**Dihydrolipoamide acetyltransferase component of pyruvate dehydrogenase complex (GLYMA_20G189500) in Glycine max**

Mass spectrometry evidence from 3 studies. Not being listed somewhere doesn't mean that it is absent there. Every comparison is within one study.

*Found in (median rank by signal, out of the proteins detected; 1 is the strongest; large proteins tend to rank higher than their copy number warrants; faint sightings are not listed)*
root  rank 1700 of 5500 (1 study)
radicle  rank 1600 of 3100 (1 study)
leaf  rank 2800 of 7200 (1 study)